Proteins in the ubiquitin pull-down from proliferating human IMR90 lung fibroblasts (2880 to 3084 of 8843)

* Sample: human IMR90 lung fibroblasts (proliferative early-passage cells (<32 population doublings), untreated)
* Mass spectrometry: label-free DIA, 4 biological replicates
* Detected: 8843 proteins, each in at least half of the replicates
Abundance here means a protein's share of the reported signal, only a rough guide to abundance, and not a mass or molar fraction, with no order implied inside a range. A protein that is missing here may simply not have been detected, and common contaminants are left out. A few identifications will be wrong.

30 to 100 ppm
* AAAS – Aladin
* AACS – Acetoacetyl-CoA synthetase
* ABCB6 – ATP-binding cassette sub-family B member 6
* ABCC1 – Multidrug resistance-associated protein 1
* ACOT8 – Acyl-coenzyme A thioesterase 8
* AGFG1 – Arf-GAP domain and FG repeat-containing protein 1
* AGRN – Agrin
* AHNAK2 – Protein AHNAK2
* ALG11 – GDP-Man:Man(3)GlcNAc(2)-PP-Dol alpha-1,2-mannosyltransferase
* ANGPTL2 – Angiopoietin-related protein 2
* AP1S1 – AP-1 complex subunit sigma-1A
* ARAP1 – Arf-GAP with Rho-GAP domain, ANK repeat and PH domain-containing protein 1
* ARFGAP2 – ADP-ribosylation factor GTPase-activating protein 2
* ARHGAP22 – Rho GTPase-activating protein 22
* ARL5B – ADP-ribosylation factor-like protein 5B
* ARMC9 – LisH domain-containing protein ARMC9
* ARSK – Arylsulfatase K
* ATM – Serine-protein kinase ATM
* ATP13A1 – Endoplasmic reticulum transmembrane helix translocase
* ATP6AP2 – Renin receptor
* ATP8B1 – Phospholipid-transporting ATPase IC
* AVL9 – Late secretory pathway protein AVL9 homolog
* BAIAP2 – BAR/IMD domain-containing adapter protein 2
* BAZ1B – Tyrosine-protein kinase BAZ1B
* BCKDHA – 2-oxoisovalerate dehydrogenase subunit alpha, mitochondrial
* BIN1 – Myc box-dependent-interacting protein 1
* BTN3A3 – Butyrophilin subfamily 3 member A3
* BUB1B – Mitotic checkpoint serine/threonine-protein kinase BUB1 beta
* BUD31 – Protein BUD31 homolog
* C2orf49 – Ashwin
* CCDC6 – Coiled-coil domain-containing protein 6
* CD2BP2 – CD2 antigen cytoplasmic tail-binding protein 2
* CDC42BPA – Serine/threonine-protein kinase MRCK alpha
* CDC42EP3 – Cdc42 effector protein 3
* CDH2 – Cadherin-2
* CDH6 – Cadherin-6
* CEPT1 – Choline/ethanolaminephosphotransferase 1
* CHTOP – Chromatin target of PRMT1 protein
* COL5A1 – Collagen alpha-1(V) chain
* COPG2 – Coatomer subunit gamma-2
* COX7C – Cytochrome c oxidase subunit 7C, mitochondrial
* CPD – Carboxypeptidase D
* CUL4B – Cullin-4B
* CYTH2 – Cytohesin-2
* DAP3 – Small ribosomal subunit protein mS29
* DCTN6 – Dynactin subunit 6
* DCUN1D1 – DCN1-like protein 1
* DDX23 – Probable ATP-dependent RNA helicase DDX23
* DDX27 – Probable ATP-dependent RNA helicase DDX27
* DDX47 – Probable ATP-dependent RNA helicase DDX47
* DDX52 – Probable ATP-dependent RNA helicase DDX52
* DHPS – Deoxyhypusine synthase
* DLGAP5 – Disks large-associated protein 5
* DOCK5 – Dedicator of cytokinesis protein 5
* DPP4 – Dipeptidyl peptidase 4
* DPP7 – Dipeptidyl peptidase 2
* DR1 – Protein Dr1
* DYRK1A – Dual specificity tyrosine-phosphorylation-regulated kinase 1A
* EIF2B3 – Translation initiation factor eIF2B subunit gamma
* EP400 – E1A-binding protein p400
* EPHB2 – Ephrin type-B receptor 2
* EXOC7 – Exocyst complex component 7
* EXOSC10 – Exosome complex component 10
* FAF1 – FAS-associated factor 1
* FAHD2A – Oxaloacetate tautomerase FAHD2A, mitochondrial
* FAM162A – Protein FAM162A
* FHL3 – Four and a half LIM domains protein 3
* FXR2 – RNA-binding protein FXR2
* GATAD2A – Transcriptional repressor p66-alpha
* GCLM – Glutamate--cysteine ligase regulatory subunit
* GIGYF2 – GRB10-interacting GYF protein 2
* GOSR2 – Golgi SNAP receptor complex member 2
* GTF2F2 – General transcription factor IIF subunit 2
* H1-0 – Histone H1.0
* H2BK1 – Histone H2B type 2-K1
* HACD2 – Very-long-chain (3R)-3-hydroxyacyl-CoA dehydratase 2
* HAUS7 – HAUS augmin-like complex subunit 7
* HIKESHI – Protein Hikeshi
* HIP1R – Huntingtin-interacting protein 1-related protein
* HMGCL – Hydroxymethylglutaryl-CoA lyase, mitochondrial
* HOOK3 – Protein Hook homolog 3
* HSD17B11 – Estradiol 17-beta-dehydrogenase 11
* HSPA12A – Heat shock 70 kDa protein 12A
* HTATIP2 – Protein HTATIP2
* HTRA2 – Serine protease HTRA2, mitochondrial
* IGBP1 – Immunoglobulin-binding protein 1
* IK – Protein Red
* INSR – Insulin receptor
* INTS3 – Integrator complex subunit 3
* ITGA1 – Integrin alpha-1
* KANK2 – KN motif and ankyrin repeat domain-containing protein 2
* KCTD5 – BTB/POZ domain-containing protein KCTD5
* KDM2A – Lysine-specific demethylase 2A
* KIF23 – Kinesin-like protein
* KLHL12 – Kelch-like protein 12
* L3HYPDH – Trans-3-hydroxy-L-proline dehydratase
* LAMB2 – Laminin subunit beta-2
* LAMTOR4 – Ragulator complex protein LAMTOR4
* LARP4 – La-related protein 4
* LIPA – Lysosomal acid lipase/cholesteryl ester hydrolase
* LRRC15 – Leucine-rich repeat-containing protein 15
* LSM1 – U6 snRNA-associated Sm-like protein LSm1
* LSM6 – U6 snRNA-associated Sm-like protein LSm6
* LUC7L3 – Luc7-like protein 3
* LYAR – Cell growth-regulating nucleolar protein
* MAN2B1 – Lysosomal alpha-mannosidase
* MAP1S – Microtubule-associated protein 1S
* MASTL – Serine/threonine-protein kinase greatwall
* MOV10 – Helicase MOV-10
* MPHOSPH8 – M-phase phosphoprotein 8
* MPP1 – 55 kDa erythrocyte membrane protein
* MRPL37 – Large ribosomal subunit protein mL37
* MRPS23 – Small ribosomal subunit protein mS23
* MTX1 – Metaxin-1
* MTX2 – Metaxin-2
* NAA25 – N-alpha-acetyltransferase 25, NatB auxiliary subunit
* NADSYN1 – Glutamine-dependent NAD(+) synthetase
* NCDN – Neurochondrin
* NDUFS5 – NADH dehydrogenase [ubiquinone] iron-sulfur protein 5
* NEDD1 – Protein NEDD1
* NFIL3 – Nuclear factor interleukin-3-regulated protein
* NHERF2 – Na(+)/H(+) exchange regulatory cofactor NHE-RF2
* NIPSNAP2 – Protein NipSnap homolog 2
* NOLC1 – Nucleolar and coiled-body phosphoprotein 1
* NOP53 – Ribosome biogenesis protein NOP53
* NSUN4 – 5-cytosine rRNA methyltransferase NSUN4
* NUBP1 – Cytosolic Fe-S cluster assembly factor NUBP1
* NUDT16 – U8 snoRNA-decapping enzyme
* ODF2 – Outer dense fiber protein 2
* OGT – UDP-N-acetylglucosamine--peptide N-acetylglucosaminyltransferase 110 kDa subunit
* OPA1 – Dynamin-like GTPase OPA1, mitochondrial
* OSBPL3 – Oxysterol-binding protein-related protein 3
* PAAF1 – Proteasomal ATPase-associated factor 1
* PACS1 – Phosphofurin acidic cluster sorting protein 1
* PCCA – Propionyl-CoA carboxylase alpha chain, mitochondrial
* PCCB – Propionyl-CoA carboxylase beta chain, mitochondrial
* PCDHGC3 – Protocadherin gamma-C3
* PEAK1 – Inactive tyrosine-protein kinase PEAK1
* PELO – Protein pelota homolog
* PEX14 – Peroxisomal membrane protein PEX14
* PGM2L1 – Glucose 1,6-bisphosphate synthase
* PIK3CA – Phosphatidylinositol 4,5-bisphosphate 3-kinase catalytic subunit alpha isoform
* PIN4 – Peptidyl-prolyl cis-trans isomerase NIMA-interacting 4
* PLD2 – Phospholipase D2
* PLIN2 – Perilipin-2
* POLDIP2 – Polymerase delta-interacting protein 2
* POLDIP3 – Polymerase delta-interacting protein 3
* PPP4C – Serine/threonine-protein phosphatase 4 catalytic subunit
* PRKACB – cAMP-dependent protein kinase catalytic subunit beta
* PSPH – Phosphoserine phosphatase
* PWP2 – Periodic tryptophan protein 2 homolog
* QPRT – Nicotinate-nucleotide pyrophosphorylase [carboxylating]
* RAB23 – Ras-related protein Rab-23
* RAB8B – Ras-related protein Rab-8B
* RBM27 – RNA-binding protein 27
* RBMS3 – RNA-binding motif, single-stranded-interacting protein 3
* RILPL1 – RILP-like protein 1
* RPS6KA3 – Ribosomal protein S6 kinase alpha-3
* RRAGC – Ras-related GTP-binding protein C
* RUFY1 – RUN and FYVE domain-containing protein 1
* SACS – Sacsin
* SDHD – Succinate dehydrogenase [ubiquinone] cytochrome b small subunit, mitochondrial
* SELENBP1 – Methanethiol oxidase
* SEPTIN10 – Septin-10
* SERINC3 – Serine incorporator 3
* SERPINB8 – Serpin B8
* SGCD – Delta-sarcoglycan
* SLC25A12 – Electrogenic aspartate/glutamate antiporter SLC25A12, mitochondrial
* SMAP1 – Stromal membrane-associated protein 1
* SMARCAL1 – SWI/SNF-related matrix-associated actin-dependent regulator of chromatin subfamily A-like protein 1
* SNAP29 – Synaptosomal-associated protein 29
* SNW1 – SNW domain-containing protein 1
* SRC – Proto-oncogene tyrosine-protein kinase Src
* STK11IP – Serine/threonine-protein kinase 11-interacting protein
* SUZ12 – Polycomb protein SUZ12
* SYMPK – Symplekin
* TACC1 – Transforming acidic coiled-coil-containing protein 1
* TBCC – Tubulin-specific chaperone C
* TCAF1 – TRPM8 channel-associated factor 1
* TIPIN – TIMELESS-interacting protein
* TNFRSF10D – Tumor necrosis factor receptor superfamily member 10D
* TNS2 – Tensin-2
* TOR1A – Torsin-1A
* TOR4A – Torsin-4A
* TP53BP1 – TP53-binding protein 1
* TRAPPC10 – Trafficking protein particle complex subunit 10
* TRIM27 – Zinc finger protein RFP
* TRIP11 – Thyroid receptor-interacting protein 11
* TUBGCP2 – Gamma-tubulin complex component 2
* TVP23C/TVP23B – Golgi apparatus membrane protein TVP23 homolog C
* U2SURP – U2 snRNP-associated SURP motif-containing protein
* UAP1L1 – UDP-N-acetylhexosamine pyrophosphorylase-like protein 1
* UBE2H – Ubiquitin-conjugating enzyme E2 H
* URI1 – Unconventional prefoldin RPB5 interactor 1
* USE1 – Vesicle transport protein USE1
* USP39 – Ubiquitin carboxyl-terminal hydrolase 39
* UTP25 – U3 small nucleolar RNA-associated protein 25 homolog
* WASHC4 – WASH complex subunit 4
* WNT5A – Protein Wnt-5a
* XAB2 – Pre-mRNA-splicing factor SYF1
* YTHDF1 – YTH domain-containing family protein 1
* YTHDF3 – YTH domain-containing family protein 3
* ZDHHC20 – Palmitoyltransferase ZDHHC20
* ZMYND8 – MYND-type zinc finger-containing chromatin reader ZMYND8
* ZW10 – Centromere/kinetochore protein zw10 homolog